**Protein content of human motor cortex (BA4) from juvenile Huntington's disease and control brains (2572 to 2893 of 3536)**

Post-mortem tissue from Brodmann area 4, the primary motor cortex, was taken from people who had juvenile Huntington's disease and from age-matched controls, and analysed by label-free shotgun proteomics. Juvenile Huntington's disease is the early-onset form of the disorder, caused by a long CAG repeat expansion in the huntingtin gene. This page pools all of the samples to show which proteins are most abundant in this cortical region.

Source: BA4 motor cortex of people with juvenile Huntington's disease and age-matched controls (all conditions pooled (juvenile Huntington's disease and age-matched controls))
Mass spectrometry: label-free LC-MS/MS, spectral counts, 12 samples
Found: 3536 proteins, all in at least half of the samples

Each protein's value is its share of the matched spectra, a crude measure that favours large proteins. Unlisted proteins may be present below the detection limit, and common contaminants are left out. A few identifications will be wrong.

| Gene name | Protein name | Abundance (ppm) |
| --- | --- | --- |
| PTPRE | Receptor-type tyrosine-protein phosphatase epsilon | 48 |
| NUBPL | Iron-sulfur cluster transfer protein NUBPL | 48 |
| TTC9B | Tetratricopeptide repeat protein 9B | 48 |
| MCF2L | Guanine nucleotide exchange factor DBS | 48 |
| ABHD14B | Putative protein-lysine deacylase ABHD14B | 48 |
| PTPN5 | Tyrosine-protein phosphatase non-receptor type 5 | 48 |
| STAU1 | Double-stranded RNA-binding protein Staufen homolog 1 | 48 |
| BRINP1 | BMP/retinoic acid-inducible neural-specific protein 1 | 48 |
| NQO1 | NAD(P)H dehydrogenase [quinone] 1 | 48 |
| SBDS | Ribosome maturation protein SBDS | 48 |
| TMEM205 | Transmembrane protein 205 | 48 |
| GAD1 | Glutamate decarboxylase 1 | 48 |
| REEP1 | Receptor expression-enhancing protein 1 | 48 |
| RRM2B | Ribonucleoside-diphosphate reductase subunit M2 B | 48 |
| PAM | Peptidyl-glycine alpha-amidating monooxygenase | 47 |
| CYB5A | Cytochrome b5 | 47 |
| RPA2 | Replication protein A 32 kDa subunit | 47 |
| PDE1C | Dual specificity calcium/calmodulin-dependent 3',5'-cyclic nucleotide phosphodiesterase 1C | 47 |
| FAU | Ubiquitin-like FUBI-ribosomal protein eS30 fusion protein | 47 |
| PPM1E | Protein phosphatase 1E | 47 |
| AP1S1 | AP-1 complex subunit sigma-1A | 47 |
| MOGS | Mannosyl-oligosaccharide glucosidase | 47 |
| GUCY1A1 | Guanylate cyclase soluble subunit alpha-1 | 47 |
| RPL29 | Large ribosomal subunit protein eL29 | 47 |
| SUPT16H | FACT complex subunit SPT16 | 47 |
| EIF6 | Eukaryotic translation initiation factor 6 | 46 |
| COA3 | Cytochrome c oxidase assembly factor 3 homolog, mitochondrial | 46 |
| SAMHD1 | Deoxynucleoside triphosphate triphosphohydrolase SAMHD1 | 46 |
| SRP9 | Signal recognition particle 9 kDa protein | 46 |
| UQCR11 | Cytochrome b-c1 complex subunit 10 | 46 |
| EMC7 | Endoplasmic reticulum membrane protein complex subunit 7 | 46 |
| GPR37L1 | G-protein coupled receptor 37-like 1 | 46 |
| A0A1B0GUL7 | Uncharacterized protein | 46 |
| ICA1 | Islet cell autoantigen 1 | 46 |
| GTPBP1 | GTP-binding protein 1 | 46 |
| MOB1B/MOB1A | MOB kinase activator 1B | 46 |
| LSM2 | U6 snRNA-associated Sm-like protein LSm2 | 46 |
| HMGCS1 | Hydroxymethylglutaryl-CoA synthase, cytoplasmic | 46 |
| HSPE1-MOB4 | HSPE1-MOB4 readthrough | 46 |
| RIMS1 | Regulating synaptic membrane exocytosis protein 1 | 46 |
| COPE | Coatomer subunit epsilon | 46 |
| OPA3 | Optic atrophy 3 protein | 46 |
| RRAGD | Ras-related GTP-binding protein D | 46 |
| OSBPL2 | Oxysterol-binding protein-related protein 2 | 46 |
| ADRM1 | Proteasomal ubiquitin receptor ADRM1 | 46 |
| SUMO1 | Small ubiquitin-related modifier 1 | 46 |
| PIK3CA | Phosphatidylinositol 4,5-bisphosphate 3-kinase catalytic subunit alpha isoform | 46 |
| SLC39A10 | Zinc transporter ZIP10 | 45 |
| SRR | Serine racemase | 45 |
| RGS7BP | Regulator of G-protein signaling 7-binding protein | 45 |
| LYRM4 | LYR motif-containing protein 4 | 45 |
| ABCA3 | Phospholipid-transporting ATPase ABCA3 | 45 |
| OSBPL10 | Oxysterol-binding protein-related protein 10 | 45 |
| TOP2B | DNA topoisomerase 2-beta | 45 |
| LSM1 | U6 snRNA-associated Sm-like protein LSm1 | 45 |
| GSTM5 | Glutathione S-transferase Mu 5 | 45 |
| GCDH | Glutaryl-CoA dehydrogenase, mitochondrial | 45 |
| SNTB2 | Beta-2-syntrophin | 45 |
| TTC9 | Tetratricopeptide repeat protein 9A | 45 |
| ARHGAP23 | Rho GTPase-activating protein 23 | 45 |
| H1-5 | Histone H1.5 | 45 |
| FBXO21 | F-box only protein 21 | 44 |
| SCLY | Selenocysteine lyase | 44 |
| POLDIP2 | Polymerase delta-interacting protein 2 | 44 |
| BZW2 | eIF5-mimic protein 1 | 44 |
| B4E1Z4 | Complement C2 | 44 |
| HTRA1 | Serine protease HTRA1 | 44 |
| SYNM | Synemin | 44 |
| PTPRG | Receptor-type tyrosine-protein phosphatase gamma | 44 |
| PRKAR1B | cAMP-dependent protein kinase type I-beta regulatory subunit | 44 |
| SEC63 | Translocation protein SEC63 homolog | 44 |
| GABRB1 | Gamma-aminobutyric acid receptor subunit beta-1 | 44 |
| SEMA4D | Semaphorin-4D | 44 |
| LRRFIP2 | Leucine-rich repeat flightless-interacting protein 2 | 44 |
| EPB41L2 | Band 4.1-like protein 2 | 44 |
| DAGLA | Diacylglycerol lipase-alpha | 44 |
| SGSM1 | Small G protein signaling modulator 1 | 43 |
| HEBP2 | Heme-binding protein 2 | 43 |
| TSC22D2 | TSC22 domain family protein 2 | 43 |
| PTRH2 | Peptidyl-tRNA hydrolase 2, mitochondrial | 43 |
| C1orf198 | Uncharacterized protein C1orf198 | 43 |
| SEZ6L | Seizure 6-like protein | 43 |
| COMMD2 | COMM domain-containing protein 2 | 43 |
| NDUFAF2 | NADH dehydrogenase [ubiquinone] 1 alpha subcomplex assembly factor 2 | 43 |
| SNF8 | Vacuolar-sorting protein SNF8 | 43 |
| RAB9A | Ras-related protein Rab-9A | 43 |
| ELAVL3 | ELAV-like protein 3 | 43 |
| ARL1 | ADP-ribosylation factor-like protein 1 | 43 |
| MARK4 | MAP/microtubule affinity-regulating kinase 4 | 43 |
| GMPPA | Mannose-1-phosphate guanylyltransferase regulatory subunit alpha | 43 |
| CACNB3 | Voltage-dependent L-type calcium channel subunit beta-3 | 42 |
| PCYOX1L | Prenylcysteine oxidase 1-like | 42 |
| LPGAT1 | Acyl-CoA:lysophosphatidylglycerol acyltransferase 1 | 42 |
| TMEM132B | Transmembrane protein 132B | 42 |
| SPATA20 | Spermatogenesis-associated protein 20 | 42 |
| SLC25A27 | Mitochondrial uncoupling protein 4 | 42 |
| UFD1 | Ubiquitin recognition factor in ER-associated degradation protein 1 | 42 |
| RPS15 | 40S ribosomal protein S15 | 42 |
| ACSL1 | Long-chain-fatty-acid--CoA ligase 1 | 42 |
| IBA57 | Iron-sulfur cluster assembly factor IBA57, mitochondrial | 42 |
| CDK16 | Cyclin-dependent kinase 16 | 42 |
| SNRPGP15/SNRPG | Putative small nuclear ribonucleoprotein G-like protein 15 | 42 |
| ACIN1 | Apoptotic chromatin condensation inducer in the nucleus | 42 |
| PTPRK | Receptor-type tyrosine-protein phosphatase kappa | 42 |
| ABCB8 | Mitochondrial potassium channel ATP-binding subunit | 42 |
| RALY | RNA-binding protein Raly | 42 |
| RANBP3 | Ran-binding protein 3 | 42 |
| CHMP6 | Charged multivesicular body protein 6 | 42 |
| A1BG | Alpha-1B-glycoprotein | 42 |
| FAM177A1 | Protein FAM177A1 | 42 |
| SCFD2 | Sec1 family domain-containing protein 2 | 42 |
| WASHC5 | WASH complex subunit 5 | 42 |
| NLGN3 | Neuroligin-3 | 42 |
| UROD | Uroporphyrinogen decarboxylase | 42 |
| ITM2C | Integral membrane protein 2C | 42 |
| PTP4A1 | Protein tyrosine phosphatase type IVA 1 | 41 |
| CACNB1 | Voltage-dependent L-type calcium channel subunit beta-1 | 41 |
| EFNB2 | Ephrin-B2 | 41 |
| KCTD8 | BTB/POZ domain-containing protein KCTD8 | 41 |
| BABAM2 | BRISC and BRCA1-A complex member 2 | 41 |
| SIRT3 | NAD-dependent protein deacetylase sirtuin-3, mitochondrial | 41 |
| DNM1 | Dynamin-1 | 41 |
| VPS11 | Vacuolar protein sorting-associated protein 11 homolog | 41 |
| SERPINB9 | Serpin B9 | 41 |
| UPF2 | Regulator of nonsense transcripts 2 | 41 |
| MXRA7 | Matrix-remodeling-associated protein 7 | 41 |
| HYI | Putative hydroxypyruvate isomerase | 41 |
| DNAJC19 | Mitochondrial import inner membrane translocase subunit TIM14 | 41 |
| RRAS2 | Ras-related protein R-Ras2 | 41 |
| FAM171A2 | Protein FAM171A2 | 41 |
| FNTA | Protein farnesyltransferase/geranylgeranyltransferase type-1 subunit alpha | 41 |
| ITPK1 | Inositol-tetrakisphosphate 1-kinase | 41 |
| TRHDE | Thyrotropin-releasing hormone-degrading ectoenzyme | 41 |
| DFFA | DNA fragmentation factor subunit alpha | 41 |
| CDIP1 | Cell death-inducing p53-target protein 1 | 41 |
| CTBP2 | C-terminal-binding protein 2 | 41 |
| DMXL1 | DmX-like protein 1 | 41 |
| CCDC92 | Coiled-coil domain-containing protein 92 | 41 |
| GYS1 | Glycogen [starch] synthase, muscle | 40 |
| KALRN | Kalirin | 40 |
| TAOK1 | Serine/threonine-protein kinase TAO1 | 40 |
| GIPC1 | PDZ domain-containing protein GIPC1 | 40 |
| EARS2 | Nondiscriminating glutamyl-tRNA synthetase EARS2, mitochondrial | 40 |
| KCNA6 | Potassium voltage-gated channel subfamily A member 6 | 40 |
| LAMTOR2 | Ragulator complex protein LAMTOR2 | 40 |
| NLRX1 | NLR family member X1 | 40 |
| RRBP1 | Ribosome-binding protein 1 | 40 |
| NENF | Neudesin | 40 |
| PTDSS2 | Phosphatidylserine synthase 2 | 39 |
| TYMP | Thymidine phosphorylase | 39 |
| RNASET2 | Ribonuclease T2 | 39 |
| CNK3/IPCEF1 | CNK3/IPCEF1 fusion protein | 39 |
| FBXL18 | F-box/LRR-repeat protein 18 | 39 |
| SRSF6 | Serine/arginine-rich splicing factor 6 | 39 |
| BRCC3 | Lys-63-specific deubiquitinase BRCC36 | 39 |
| SNRPA | U1 small nuclear ribonucleoprotein A | 39 |
| SERINC1 | Serine incorporator 1 | 39 |
| PMM1 | Phosphomannomutase 1 | 39 |
| CDKN1B | Cyclin-dependent kinase inhibitor 1B | 39 |
| SNRPB/SNRPN | Small nuclear ribonucleoprotein-associated proteins B and B' | 39 |
| CCK | Cholecystokinin | 39 |
| NBAS | NBAS subunit of NRZ tethering complex | 39 |
| WDR77 | Methylosome protein WDR77 | 39 |
| RASAL2 | Ras GTPase-activating protein nGAP | 39 |
| ULK3 | Serine/threonine-protein kinase ULK3 | 39 |
| CALCOCO1 | Calcium-binding and coiled-coil domain-containing protein 1 | 39 |
| SLC8A2 | Sodium/calcium exchanger 2 | 39 |
| MCEE | Methylmalonyl-CoA epimerase, mitochondrial | 39 |
| FAM96B | Mitotic spindle-associated MMXD complex subunit MIP18 | 39 |
| NUDT4 | Diphosphoinositol polyphosphate phosphohydrolase 2 | 39 |
| FUS | RNA-binding protein FUS | 39 |
| ITIH2 | Inter-alpha-trypsin inhibitor heavy chain H2 | 39 |
| TOMM20 | Mitochondrial import receptor subunit TOM20 homolog | 39 |
| SF3A3 | Splicing factor 3A subunit 3 | 39 |
| FHIT | Bis(5'-adenosyl)-triphosphatase | 39 |
| VAMP3 | Vesicle-associated membrane protein 3 | 39 |
| MRI1 | Methylthioribose-1-phosphate isomerase | 38 |
| RFK | Riboflavin kinase | 38 |
| NKIRAS1 | NF-kappa-B inhibitor-interacting Ras-like protein 1 | 38 |
| PLA2G6 | 85/88 kDa calcium-independent phospholipase A2 | 38 |
| ACSS2 | Acetyl-coenzyme A synthetase, cytoplasmic | 38 |
| COL2A1 | Collagen alpha-1(II) chain | 38 |
| CC2D1A | Coiled-coil and C2 domain-containing protein 1A | 38 |
| COMMD10 | COMM domain-containing protein 10 | 38 |
| GRIA1 | Glutamate receptor 1 | 38 |
| ARL2 | ADP-ribosylation factor-like protein 2 | 38 |
| STAM2 | Signal transducing adapter molecule 2 | 38 |
| CPEB3 | Cytoplasmic polyadenylation element-binding protein 3 | 38 |
| NEDD8-MDP1 | NEDD8-MDP1 readthrough | 38 |
| PPIL3 | Peptidyl-prolyl cis-trans isomerase-like 3 | 38 |
| PRKCD | Protein kinase C delta type | 38 |
| FBN1 | Fibrillin-1 | 38 |
| ASPH | Aspartyl/asparaginyl beta-hydroxylase | 37 |
| ATL3 | Atlastin-3 | 37 |
| NOS1 | Nitric oxide synthase 1 | 37 |
| TXN2 | Thioredoxin, mitochondrial | 37 |
| SLC30A9 | Proton-coupled zinc antiporter SLC30A9, mitochondrial | 37 |
| LRG1 | Leucine-rich alpha-2-glycoprotein | 37 |
| ITGA6 | Integrin alpha-6 | 37 |
| XPOT | Exportin-T | 37 |
| SELENOI | Ethanolaminephosphotransferase 1 | 37 |
| NOVA2 | RNA-binding protein Nova-2 | 37 |
| LUC7L3 | Cisplatin resistance-associated overexpressed protein, isoform CRA_b | 37 |
| LMTK3 | Serine/threonine-protein kinase LMTK3 | 37 |
| CDC42BPA | Serine/threonine-protein kinase MRCK alpha | 37 |
| C1QA | Complement C1q subcomponent subunit A | 37 |
| RPS29 | Small ribosomal subunit protein uS14 | 37 |
| SYT11 | Synaptotagmin-11 | 37 |
| TP53BP1 | TP53-binding protein 1 | 37 |
| LMNA | Prelamin-A/C | 37 |
| MARK3 | MAP/microtubule affinity-regulating kinase 3 | 37 |
| CLCN4 | H(+)/Cl(-) exchange transporter 4 | 37 |
| TACO1 | Translational activator of cytochrome c oxidase 1 | 37 |
| SF3A1 | Splicing factor 3A subunit 1 | 37 |
| SV2C | Synaptic vesicle glycoprotein 2C | 37 |
| SDHC | Succinate dehydrogenase cytochrome b560 subunit, mitochondrial | 37 |
| HCN1 | Potassium/sodium hyperpolarization-activated cyclic nucleotide-gated channel 1 | 37 |
| ELP1 | Elongator complex protein 1 | 36 |
| HNRNPUL1 | Heterogeneous nuclear ribonucleoprotein U-like protein 1 | 36 |
| MRPL49 | Large ribosomal subunit protein mL49 | 36 |
| DMAC2L | ATP synthase subunit s, mitochondrial | 36 |
| MRPL39 | Large ribosomal subunit protein mL39 | 36 |
| RNPS1 | RNA-binding protein with serine-rich domain 1 | 36 |
| MICU3 | Calcium uptake protein 3, mitochondrial | 36 |
| EVI5L | EVI5-like protein | 36 |
| SCAMP4 | Secretory carrier-associated membrane protein 4 | 36 |
| ORM2 | Alpha-1-acid glycoprotein 2 | 36 |
| ABHD6 | Monoacylglycerol lipase ABHD6 | 36 |
| DOC2A | Double C2-like domain-containing protein alpha | 36 |
| APPL2 | DCC-interacting protein 13-beta | 35 |
| ACTBL2 | Beta-actin-like protein 2 | 35 |
| ACSBG1 | Long-chain-fatty-acid--CoA ligase ACSBG1 | 35 |
| TIMM29 | Mitochondrial import inner membrane translocase subunit Tim29 | 35 |
| PUF60 | Poly(U)-binding-splicing factor PUF60 | 35 |
| MIA3 | Transport and Golgi organization protein 1 homolog | 35 |
| STAMBP | STAM-binding protein | 35 |
| CD99 | CD99 antigen | 35 |
| ANXA3 | Annexin A3 | 35 |
| INPP4B | Inositol polyphosphate 4-phosphatase type II | 35 |
| TMEM43 | Transmembrane protein 43 | 35 |
| SLC25A42 | Mitochondrial coenzyme A transporter SLC25A42 | 35 |
| TRAPPC9 | Trafficking protein particle complex subunit 9 | 35 |
| ACSL4 | Long-chain-fatty-acid--CoA ligase 4 | 35 |
| CD63 | CD63 antigen | 35 |
| ADCY1 | Adenylate cyclase type 1 | 35 |
| MIX23 | Protein MIX23 | 35 |
| CTNNA1 | Catenin alpha-1 | 35 |
| ATG9A | Autophagy-related protein 9A | 35 |
| DIS3L2 | DIS3-like exonuclease 2 | 35 |
| COQ8A | Atypical kinase COQ8A, mitochondrial | 35 |
| STT3B | Dolichyl-diphosphooligosaccharide--protein glycosyltransferase subunit STT3B | 35 |
| RAB31 | Ras-related protein Rab-31 | 35 |
| MT2A | Metallothionein-2 | 35 |
| PSD | PH and SEC7 domain-containing protein 1 | 35 |
| SNX30 | Sorting nexin-30 | 35 |
| ERC1 | ELKS/Rab6-interacting/CAST family member 1 | 35 |
| GLYR1 | Cytokine-like nuclear factor N-PAC | 35 |
| SFXN4 | Sideroflexin-4 | 35 |
| ERLEC1 | Endoplasmic reticulum lectin 1 | 35 |
| RAB22A | Ras-related protein Rab-22A | 35 |
| MACROD1 | ADP-ribose glycohydrolase MACROD1 | 34 |
| RTN4IP1 | NAD(P)H oxidoreductase RTN4IP1, mitochondrial | 34 |
| RPRD1B | Regulation of nuclear pre-mRNA domain-containing protein 1B | 34 |
| GALE | UDP-glucose 4-epimerase | 34 |
| FRY | Protein furry homolog | 34 |
| MRPL37 | Large ribosomal subunit protein mL37 | 34 |
| ALYREF | THO complex subunit 4 | 34 |
| ABCF3 | ATP-binding cassette sub-family F member 3 | 34 |
| NTMT1 | N-terminal Xaa-Pro-Lys N-methyltransferase 1 | 34 |
| PPP6R3 | Serine/threonine-protein phosphatase 6 regulatory subunit 3 | 34 |
| SARM1 | NAD(+) hydrolase SARM1 | 34 |
| RAB33B | Ras-related protein Rab-33B | 34 |
| TSNAX | Translin-associated protein X | 34 |
| SLC27A1 | Long-chain fatty acid transport protein 1 | 33 |
| SHISA9 | Protein shisa-9 | 33 |
| SEMA7A | Semaphorin-7A | 33 |
| DHX15 | ATP-dependent RNA helicase DHX15 | 33 |
| TNS3 | Tensin-3 | 33 |
| POLR2M | DNA-directed RNA polymerase II subunit GRINL1A, isoforms 4/5 | 33 |
| SCN4B | Sodium channel regulatory subunit beta-4 | 33 |
| CCS | Copper chaperone for superoxide dismutase | 33 |
| PRAF2 | PRA1 family protein 2 | 33 |
| CCDC88A | Girdin | 33 |
| EGFR | Epidermal growth factor receptor | 33 |
| FRRS1L | DOMON domain-containing protein FRRS1L | 33 |
| TRMT10C | tRNA methyltransferase 10 homolog C | 33 |
| ARSA | Arylsulfatase A | 33 |
| MOB2 | MOB kinase activator 2 | 33 |
| CNOT1 | CCR4-NOT transcription complex subunit 1 | 33 |
| GDPGP1 | GDP-D-glucose phosphorylase 1 | 33 |
| ACSS3 | Acyl-CoA synthetase short-chain family member 3, mitochondrial | 33 |
| REXO2 | Oligoribonuclease, mitochondrial | 33 |
| WFS1 | Wolframin | 33 |
| C5 | Complement C5 | 33 |
| TBCK | TBC domain-containing protein kinase-like protein | 33 |
| DAAM1 | Disheveled-associated activator of morphogenesis 1 | 33 |
| FTO | Alpha-ketoglutarate-dependent dioxygenase FTO | 33 |
| PPP2R5A | Serine/threonine-protein phosphatase 2A 56 kDa regulatory subunit alpha isoform | 33 |
| MRPS35 | Small ribosomal subunit protein mS35 | 33 |
| LIMS1 | LIM and senescent cell antigen-like-containing domain protein 1 | 33 |
| TM9SF2 | Transmembrane 9 superfamily member 2 | 33 |
| ZZEF1 | Zinc finger ZZ-type and EF-hand domain-containing protein 1 | 33 |
| EIF4A3 | Eukaryotic initiation factor 4A-III | 32 |
| DCPS | m7GpppX diphosphatase | 32 |
| SNAP23 | Synaptosomal-associated protein 23 | 32 |
| CAVIN2 | Caveolae-associated protein 2 | 32 |
| RFTN2 | Raftlin-2 | 32 |
| ISCA2 | Iron-sulfur cluster assembly 2 homolog, mitochondrial | 32 |
| KCND3 | A-type voltage-gated potassium channel KCND3 | 32 |
| UBXN4 | UBX domain-containing protein 4 | 32 |
| TMEM163 | Transmembrane protein 163 | 31 |
| GCLM | Glutamate--cysteine ligase regulatory subunit | 31 |
| KATNB1 | Katanin p80 WD40 repeat-containing subunit B1 | 31 |
| LSM3 | U6 snRNA-associated Sm-like protein LSm3 | 31 |
| CA14 | Carbonic anhydrase 14 | 31 |
| TM9SF3 | Transmembrane 9 superfamily member 3 | 31 |
| EIF3H | Eukaryotic translation initiation factor 3 subunit H | 31 |
| PJA2 | E3 ubiquitin-protein ligase Praja-2 | 31 |
| DGKQ | Diacylglycerol kinase theta | 31 |
| GHITM | Growth hormone-inducible transmembrane protein | 31 |
| PTMS | Parathymosin | 31 |
| SLC4A8 | Electroneutral sodium bicarbonate exchanger 1 | 31 |